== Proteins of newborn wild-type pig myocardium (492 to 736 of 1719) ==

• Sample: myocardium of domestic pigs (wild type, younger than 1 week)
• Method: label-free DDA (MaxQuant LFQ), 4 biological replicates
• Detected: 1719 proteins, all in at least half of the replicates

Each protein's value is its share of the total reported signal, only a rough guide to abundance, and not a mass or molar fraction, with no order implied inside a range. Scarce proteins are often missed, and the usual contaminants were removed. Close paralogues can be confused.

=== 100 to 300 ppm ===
{"id": "ATP5IF1", "protein_name": "ATPase inhibitor, mitochondrial"}
{"id": "CAPNS1", "protein_name": "Calpain small subunit 1"}
{"id": "DHRS4", "protein_name": "Dehydrogenase/reductase SDR family member 4"}
{"id": "ESD", "protein_name": "S-formylglutathione hydrolase"}
{"id": "HMGB2", "protein_name": "High mobility group protein B2"}
{"id": "MICOS13", "protein_name": "MICOS complex subunit MIC13"}
{"id": "MT-ND2", "protein_name": "NADH-ubiquinone oxidoreductase chain 2"}
{"id": "MT-ND5", "protein_name": "NADH-ubiquinone oxidoreductase chain 5"}
{"id": "NP_001090924.1", "protein_name": "F-actin-capping protein subunit alpha-2"}
{"id": "NP_001090953.1", "protein_name": "cytochrome c oxidase subunit 7A2, mitochondrial"}
{"id": "NP_001093665.1", "protein_name": "eukaryotic initiation factor 4A-II"}
{"id": "NP_001106165.1", "protein_name": "heterogeneous nuclear ribonucleoprotein A/B"}
{"id": "NP_001116568.1", "protein_name": "hsp90 co-chaperone Cdc37"}
{"id": "NP_001123450.1", "protein_name": "cytochrome b-c1 complex subunit 9"}
{"id": "NP_001161887.1", "protein_name": "non-specific lipid-transfer protein"}
{"id": "NP_001191699.1", "protein_name": "ADP-ribose glycohydrolase MACROD1"}
{"id": "NP_001230377.1", "protein_name": "eukaryotic translation initiation factor 4H isoform 2"}
{"id": "NP_001230406.1", "protein_name": "26S proteasome non-ATPase regulatory subunit 2"}
{"id": "NP_001230581.1", "protein_name": "proteasome subunit alpha type-7"}
{"id": "NP_001231230.1", "protein_name": "importin-5"}
{"id": "NP_001231560.1", "protein_name": "cytoskeleton-associated protein 4"}
{"id": "NP_001231908.1", "protein_name": "acyl-coenzyme A thioesterase 13"}
{"id": "NP_999535.1", "protein_name": "adiponectin precursor"}
{"id": "PCMT1", "protein_name": "Protein-L-isoaspartate(D-aspartate) O-methyltransferase"}
{"id": "PSME1", "protein_name": "Proteasome activator complex subunit 1"}
{"id": "QDPR", "protein_name": "Dihydropteridine reductase"}
{"id": "RAB1B", "protein_name": "Ras-related protein Rab-1B"}
{"id": "RPS12", "protein_name": "Small ribosomal subunit protein eS12"}
{"id": "SDHC", "protein_name": "Succinate dehydrogenase cytochrome b560 subunit, mitochondrial"}
{"id": "SRSF1", "protein_name": "Serine/arginine-rich splicing factor 1"}
{"id": "TPM4", "protein_name": "Tropomyosin alpha-4 chain"}
{"id": "TPT1", "protein_name": "Translationally-controlled tumor protein"}
{"id": "XP_001924480.2", "protein_name": "proteasome subunit beta type-5"}
{"id": "XP_001925287.3", "protein_name": "integrin alpha-5"}
{"id": "XP_001927901.1", "protein_name": "UV excision repair protein RAD23 homolog B"}
{"id": "XP_001928377.1", "protein_name": "eukaryotic translation initiation factor 3 subunit A"}
{"id": "XP_001928934.3", "protein_name": "C->U-editing enzyme APOBEC-2"}
{"id": "XP_001929518.1", "protein_name": "peptidyl-prolyl cis-trans isomerase F, mitochondrial isoform X1"}
{"id": "XP_003121745.2", "protein_name": "plasminogen activator inhibitor 2"}
{"id": "XP_003121938.1", "protein_name": "40S ribosomal protein S6 isoform X1"}
{"id": "XP_003125080.1", "protein_name": "sepiapterin reductase"}
{"id": "XP_003127335.2", "protein_name": "sarcoplasmic reticulum histidine-rich calcium-binding protein"}
{"id": "XP_003128108.1", "protein_name": "40S ribosomal protein S8"}
{"id": "XP_003131314.1", "protein_name": "beta-2-glycoprotein 1 isoform X1"}
{"id": "XP_003133314.1", "protein_name": "aspartate--tRNA ligase, cytoplasmic isoform X1"}
{"id": "XP_003353925.2", "protein_name": "mitochondrial carrier homolog 2"}
{"id": "XP_003354038.1", "protein_name": "mitochondrial import inner membrane translocase subunit Tim13"}
{"id": "XP_003480823.2", "protein_name": "NADH dehydrogenase"}
{"id": "XP_003481921.1", "protein_name": "40S ribosomal protein S19 isoform X2"}
{"id": "XP_003484071.1", "protein_name": "calumenin isoform X1"}
{"id": "XP_005660499.1", "protein_name": "60S ribosomal protein L12"}
{"id": "XP_005661458.2", "protein_name": "NADH dehydrogenase"}
{"id": "XP_005661711.1", "protein_name": "heat shock 70 kDa protein 4"}
{"id": "XP_005662840.1", "protein_name": "40S ribosomal protein S7"}
{"id": "XP_005663205.1", "protein_name": "4-trimethylaminobutyraldehyde dehydrogenase isoform X1"}
{"id": "XP_005664319.2", "protein_name": "ubiquitin-conjugating enzyme E2 N"}
{"id": "XP_005666819.2", "protein_name": "general vesicular transport factor p115"}
{"id": "XP_005671204.1", "protein_name": "annexin A11 isoform X2"}
{"id": "XP_013835617.1", "protein_name": "glyoxalase domain-containing protein 4"}
{"id": "XP_013850523.2", "protein_name": "alpha-aminoadipic semialdehyde dehydrogenase"}
{"id": "XP_013852169.1", "protein_name": "tripartite motif-containing protein 55 isoform X5"}
{"id": "XP_020920725.1", "protein_name": "ATP-dependent 6-phosphofructokinase, platelet type"}
{"id": "XP_020923404.1", "protein_name": "complement component 1 Q subcomponent-binding protein, mitochondrial"}
{"id": "XP_020923522.1", "protein_name": "myosin-10"}
{"id": "XP_020926968.1", "protein_name": "mitochondrial import receptor subunit TOM70"}
{"id": "XP_020927549.1", "protein_name": "saposin-B-Val isoform X6"}
{"id": "XP_020931469.1", "protein_name": "serine/threonine-protein phosphatase 2A catalytic subunit beta isoform isoform X1"}
{"id": "XP_020934292.1", "protein_name": "staphylococcal nuclease domain-containing protein 1"}
{"id": "XP_020938158.1", "protein_name": "collagen alpha-2(VI) chain"}
{"id": "XP_020942455.1", "protein_name": "40S ribosomal protein S2"}
{"id": "XP_020944244.1", "protein_name": "60S ribosomal protein L30 isoform X1"}
{"id": "XP_020944406.1", "protein_name": "proteasome subunit alpha type-5 isoform X1"}
{"id": "XP_020944818.1", "protein_name": "copine-3 isoform X4"}
{"id": "XP_020947063.1", "protein_name": "sorting and assembly machinery component 50 homolog isoform X2"}
{"id": "XP_020950214.1", "protein_name": "relA-associated inhibitor"}
{"id": "XP_020952020.1", "protein_name": "cAMP-dependent protein kinase catalytic subunit beta isoform X1"}
{"id": "XP_020953924.1", "protein_name": "heterogeneous nuclear ribonucleoproteins C1/C2 isoform X4"}
{"id": "XP_020954569.1", "protein_name": "ras GTPase-activating-like protein IQGAP1"}
{"id": "XP_020957938.1", "protein_name": "platelet glycoprotein 4 isoform X2"}

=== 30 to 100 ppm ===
{"id": "ACY1", "protein_name": "Aminoacylase-1"}
{"id": "ANXA1", "protein_name": "Annexin A1"}
{"id": "CAV1", "protein_name": "Caveolin-1"}
{"id": "CFB", "protein_name": "Complement factor B"}
{"id": "CTSB", "protein_name": "Cathepsin B"}
{"id": "DCN", "protein_name": "Decorin"}
{"id": "DCTN2", "protein_name": "Dynactin subunit 2"}
{"id": "EIF2S1", "protein_name": "Eukaryotic translation initiation factor 2 subunit 1"}
{"id": "EIF2S3", "protein_name": "Eukaryotic translation initiation factor 2 subunit 3"}
{"id": "F2", "protein_name": "Prothrombin"}
{"id": "GPX4", "protein_name": "Phospholipid hydroperoxide glutathione peroxidase"}
{"id": "GSTO1", "protein_name": "Glutathione S-transferase omega-1"}
{"id": "MTX2", "protein_name": "Metaxin-2"}
{"id": "MYL9", "protein_name": "Myosin regulatory light polypeptide 9"}
{"id": "NP_001090965.1", "protein_name": "cystatin-B"}
{"id": "NP_001127815.1", "protein_name": "actin-related protein 3"}
{"id": "NP_001138398.2", "protein_name": "proteasome subunit beta type-6"}
{"id": "NP_001153558.1", "protein_name": "prothymosin alpha"}
{"id": "NP_001171999.1", "protein_name": "ran-specific GTPase-activating protein"}
{"id": "NP_001172092.1", "protein_name": "enhancer of rudimentary homolog"}
{"id": "NP_001177146.1", "protein_name": "plasminogen receptor (KT)"}
{"id": "NP_001182266.1", "protein_name": "peptidyl-prolyl cis-trans isomerase FKBP4"}
{"id": "NP_001230351.1", "protein_name": "ATP-dependent (S)-NAD(P)H-hydrate dehydratase isoform 2"}
{"id": "NP_001230490.1", "protein_name": "NHL repeat-containing protein 2"}
{"id": "NP_001230502.1", "protein_name": "protein FAM162A"}
{"id": "NP_001230514.1", "protein_name": "ras-related C3 botulinum toxin substrate 1"}
{"id": "NP_001230999.1", "protein_name": "40S ribosomal protein S11"}
{"id": "NP_001231165.1", "protein_name": "SH3 domain-binding glutamic acid-rich protein"}
{"id": "NP_001231282.1", "protein_name": "proteasome subunit beta type-1"}
{"id": "NP_001231372.1", "protein_name": "NSFL1 cofactor p47"}
{"id": "NP_001231384.1", "protein_name": "proteasome subunit beta type-4"}
{"id": "NP_001231396.1", "protein_name": "succinate-semialdehyde dehydrogenase, mitochondrial"}
{"id": "NP_001231397.1", "protein_name": "proteasome subunit alpha type-4"}
{"id": "NP_001231568.1", "protein_name": "histidine-rich glycoprotein precursor"}
{"id": "NP_001231762.1", "protein_name": "alcohol dehydrogenase class-3"}
{"id": "NP_001231853.1", "protein_name": "NADH dehydrogenase"}
{"id": "NP_001231864.1", "protein_name": "transaldolase"}
{"id": "NP_001231937.1", "protein_name": "26S proteasome regulatory subunit 7"}
{"id": "NP_001233172.1", "protein_name": "carnitine O-palmitoyltransferase 2, mitochondrial precursor"}
{"id": "NP_001239142.1", "protein_name": "delta-1-pyrroline-5-carboxylate dehydrogenase, mitochondrial"}
{"id": "NP_001254623.2", "protein_name": "ceruloplasmin precursor"}
{"id": "NP_999471.1", "protein_name": "peroxisomal multifunctional enzyme type 2"}
{"id": "PGRMC1", "protein_name": "Membrane-associated progesterone receptor component 1"}
{"id": "POPDC1", "protein_name": "Popeye domain-containing protein 1"}
{"id": "PREP", "protein_name": "Prolyl endopeptidase"}
{"id": "RPL11", "protein_name": "Large ribosomal subunit protein uL5"}
{"id": "RPL22", "protein_name": "Large ribosomal subunit protein eL22"}
{"id": "RPL3", "protein_name": "Large ribosomal subunit protein uL3"}
{"id": "RPL32", "protein_name": "Large ribosomal subunit protein eL32"}
{"id": "RPN1", "protein_name": "Dolichyl-diphosphooligosaccharide--protein glycosyltransferase subunit 1"}
{"id": "RPS17", "protein_name": "Small ribosomal subunit protein eS17"}
{"id": "RPS21", "protein_name": "Small ribosomal subunit protein eS21"}
{"id": "RPS28", "protein_name": "Small ribosomal subunit protein eS28"}
{"id": "RTCB", "protein_name": "RNA-splicing ligase RtcB homolog"}
{"id": "SRSF2", "protein_name": "Serine/arginine-rich splicing factor 2"}
{"id": "TTR", "protein_name": "Transthyretin"}
{"id": "VAPB", "protein_name": "Vesicle-associated membrane protein-associated protein B"}
{"id": "XP_001924714.2", "protein_name": "GTP:AMP phosphotransferase AK3, mitochondrial isoform X1"}
{"id": "XP_001925819.3", "protein_name": "ubiquitin carboxyl-terminal hydrolase 5 isoform X3"}
{"id": "XP_001925971.4", "protein_name": "plastin-3"}
{"id": "XP_001926000.1", "protein_name": "MICOS complex subunit MIC27 isoform X1"}
{"id": "XP_001928025.1", "protein_name": "proteasome subunit alpha type-3"}
{"id": "XP_001929028.1", "protein_name": "glutaredoxin-related protein 5, mitochondrial"}
{"id": "XP_001929141.1", "protein_name": "ubiquinone biosynthesis monooxygenase COQ6, mitochondrial"}
{"id": "XP_001929155.3", "protein_name": "GMP reductase 1 isoform X2"}
{"id": "XP_003121807.3", "protein_name": "acidic leucine-rich nuclear phosphoprotein 32 family member A"}
{"id": "XP_003123013.1", "protein_name": "proteasome subunit alpha type-1"}
{"id": "XP_003123248.1", "protein_name": "mitochondrial import inner membrane translocase subunit TIM44"}
{"id": "XP_003124794.2", "protein_name": "elongin-B"}
{"id": "XP_003125651.1", "protein_name": "hydroxyacid-oxoacid transhydrogenase, mitochondrial"}
{"id": "XP_003126030.2", "protein_name": "NADH-cytochrome b5 reductase 3-like"}
{"id": "XP_003126410.2", "protein_name": "cullin-associated NEDD8-dissociated protein 1"}
{"id": "XP_003126904.2", "protein_name": "lysine--tRNA ligase isoform X2"}
{"id": "XP_003128181.1", "protein_name": "40S ribosomal protein S5"}
{"id": "XP_003129968.1", "protein_name": "40S ribosomal protein S25"}
{"id": "XP_003131241.1", "protein_name": "galactokinase"}
{"id": "XP_003131820.1", "protein_name": "60S ribosomal protein L23a"}
{"id": "XP_003132594.1", "protein_name": "NADH dehydrogenase"}
{"id": "XP_003134080.1", "protein_name": "microtubule-associated protein 1B isoform X1"}
{"id": "XP_003355118.1", "protein_name": "mitochondrial pyruvate carrier 2"}
{"id": "XP_003356440.1", "protein_name": "desmoglein-2"}
{"id": "XP_003356484.1", "protein_name": "plasminogen activator inhibitor 1 RNA-binding protein isoform X3"}
{"id": "XP_003357689.2", "protein_name": "poly"}
{"id": "XP_003357777.1", "protein_name": "cytoplasmic aconitate hydratase"}
{"id": "XP_003357957.2", "protein_name": "protein ADP-ribosylarginine hydrolase-like protein 1 isoform X1"}
{"id": "XP_003480386.1", "protein_name": "40S ribosomal protein S27-like"}
{"id": "XP_003480935.1", "protein_name": "receptor expression-enhancing protein 5"}
{"id": "XP_003481157.2", "protein_name": "glycerol-3-phosphate phosphatase"}
{"id": "XP_003482354.2", "protein_name": "NADH dehydrogenase"}
{"id": "XP_003482544.2", "protein_name": "60S ribosomal protein L27a"}
{"id": "XP_005655861.2", "protein_name": "programmed cell death protein 5"}
{"id": "XP_005656108.2", "protein_name": "hydroxymethylglutaryl-CoA lyase, mitochondrial isoform X3"}
{"id": "XP_005656654.1", "protein_name": "integrin-linked protein kinase isoform X2"}
{"id": "XP_005656840.2", "protein_name": "isoleucine--tRNA ligase, mitochondrial"}
{"id": "XP_005657832.1", "protein_name": "septin-7 isoform X5"}
{"id": "XP_005659919.2", "protein_name": "60S ribosomal protein L4"}
{"id": "XP_005660979.1", "protein_name": "26S protease regulatory subunit 6A isoform X2"}
{"id": "XP_005661680.1", "protein_name": "histidine triad nucleotide-binding protein 1"}
{"id": "XP_005662039.1", "protein_name": "protein ABHD11 isoform X1"}
{"id": "XP_005663466.1", "protein_name": "interleukin enhancer-binding factor 2"}
{"id": "XP_005663949.1", "protein_name": "prostaglandin E synthase 3 isoform X2"}
{"id": "XP_005666843.1", "protein_name": "septin-11 isoform X8"}
{"id": "XP_005667153.1", "protein_name": "ras-related protein Rab-6A isoform X3"}
{"id": "XP_005672820.1", "protein_name": "mitochondrial antiviral-signaling protein isoform X1"}
{"id": "XP_005674521.2", "protein_name": "MICOS complex subunit MIC26"}
{"id": "XP_013834051.1", "protein_name": "60S ribosomal protein L9 isoform X1"}
{"id": "XP_013835739.1", "protein_name": "integrin beta-1 isoform X2"}
{"id": "XP_013851302.1", "protein_name": "fumarylacetoacetate hydrolase domain-containing protein 2"}
{"id": "XP_013854647.1", "protein_name": "polyadenylate-binding protein 4 isoform X11"}
{"id": "XP_020920207.1", "protein_name": "protein phosphatase 1 regulatory subunit 12B isoform X3"}
{"id": "XP_020920464.1", "protein_name": "kinesin-1 heavy chain"}
{"id": "XP_020920488.1", "protein_name": "ras suppressor protein 1 isoform X3"}
{"id": "XP_020921569.1", "protein_name": "collagen alpha-1(IV) chain"}
{"id": "XP_020922114.1", "protein_name": "39S ribosomal protein L12, mitochondrial isoform X2"}
{"id": "XP_020922930.1", "protein_name": "dynein light chain 2, cytoplasmic"}
{"id": "XP_020923218.1", "protein_name": "unconventional myosin-Ic isoform X4"}
{"id": "XP_020923284.1", "protein_name": "clustered mitochondria protein homolog isoform X3"}
{"id": "XP_020924181.1", "protein_name": "transforming protein RhoA isoform X1"}
{"id": "XP_020924272.1", "protein_name": "eukaryotic translation initiation factor 4 gamma 1 isoform X17"}
{"id": "XP_020925095.1", "protein_name": "ras-related protein Rab-7a isoform X1"}
{"id": "XP_020925723.1", "protein_name": "dynamin-like 120 kDa protein, mitochondrial isoform X2"}
{"id": "XP_020926442.1", "protein_name": "1,4-alpha-glucan-branching enzyme"}
{"id": "XP_020926755.1", "protein_name": "collagen alpha-1(VI) chain"}
{"id": "XP_020927196.1", "protein_name": "collagen alpha-1(XVIII) chain isoform X8"}
{"id": "XP_020927281.1", "protein_name": "programmed cell death 6-interacting protein isoform X2"}
{"id": "XP_020927726.1", "protein_name": "protein SET isoform X3"}
{"id": "XP_020927854.1", "protein_name": "nebulin-related-anchoring protein isoform X7"}
{"id": "XP_020930257.1", "protein_name": "septin-2 isoform X2"}
{"id": "XP_020931513.1", "protein_name": "NADH dehydrogenase"}
{"id": "XP_020934829.1", "protein_name": "caldesmon isoform X8"}
{"id": "XP_020935071.1", "protein_name": "RNA-binding motif protein, X chromosome isoform X1"}
{"id": "XP_020935759.1", "protein_name": "nucleosome assembly protein 1-like 4 isoform X2"}
{"id": "XP_020936881.1", "protein_name": "14 kDa phosphohistidine phosphatase isoform X8"}
{"id": "XP_020938530.1", "protein_name": "EH domain-containing protein 1"}
{"id": "XP_020938681.1", "protein_name": "catenin delta-1 isoform X9"}
{"id": "XP_020939646.1", "protein_name": "far upstream element-binding protein 2 isoform X2"}
{"id": "XP_020940689.1", "protein_name": "synaptopodin"}
{"id": "XP_020940888.1", "protein_name": "protein kinase C and casein kinase substrate in neurons protein 3"}
{"id": "XP_020941182.1", "protein_name": "kinectin isoform X2"}
{"id": "XP_020941922.1", "protein_name": "mitochondrial fission 1 protein"}
{"id": "XP_020942084.1", "protein_name": "major vault protein"}
{"id": "XP_020942213.1", "protein_name": "40S ribosomal protein S15a isoform X2"}
{"id": "XP_020942490.1", "protein_name": "hydroxyacylglutathione hydrolase, mitochondrial isoform X8"}
{"id": "XP_020943143.1", "protein_name": "exportin-1 isoform X1"}
{"id": "XP_020943481.1", "protein_name": "ATP-dependent RNA helicase DDX1"}
{"id": "XP_020943699.1", "protein_name": "eukaryotic translation initiation factor 3 subunit C"}
{"id": "XP_020944110.1", "protein_name": "monocarboxylate transporter 1 isoform X1"}
{"id": "XP_020945028.1", "protein_name": "acyl-protein thioesterase 1"}
{"id": "XP_020945963.1", "protein_name": "ubiquinone biosynthesis O-methyltransferase, mitochondrial isoform X2"}
{"id": "XP_020945990.1", "protein_name": "kynurenine--oxoglutarate transaminase 3 isoform X4"}
{"id": "XP_020946001.1", "protein_name": "N(G),N(G)-dimethylarginine dimethylaminohydrolase 1 isoform X1"}
{"id": "XP_020947160.1", "protein_name": "myristoylated alanine-rich C-kinase substrate"}
{"id": "XP_020947557.1", "protein_name": "elongation factor Ts, mitochondrial"}
{"id": "XP_020947719.1", "protein_name": "dynamin-1-like protein isoform X4"}
{"id": "XP_020950699.1", "protein_name": "isochorismatase domain-containing protein 2 isoform X1"}
{"id": "XP_020951173.1", "protein_name": "heterogeneous nuclear ribonucleoprotein R isoform X2"}
{"id": "XP_020951713.1", "protein_name": "vesicle-associated membrane protein-associated protein A isoform X2"}
{"id": "XP_020952097.1", "protein_name": "far upstream element-binding protein 1 isoform X16"}
{"id": "XP_020952399.1", "protein_name": "nuclear autoantigenic sperm protein isoform X1"}
{"id": "XP_020953005.1", "protein_name": "transcription intermediary factor 1-beta isoform X3"}
{"id": "XP_020953511.1", "protein_name": "60S ribosomal protein L10a isoform X1"}
{"id": "XP_020954119.1", "protein_name": "N(G),N(G)-dimethylarginine dimethylaminohydrolase 2"}
{"id": "XP_020954305.1", "protein_name": "serine/arginine-rich splicing factor 3"}
{"id": "XP_020954789.1", "protein_name": "prostaglandin reductase 3 isoform X1"}
{"id": "XP_020955494.1", "protein_name": "histone H1.5"}
{"id": "XP_020958330.1", "protein_name": "mitochondrial import inner membrane translocase subunit Tim9"}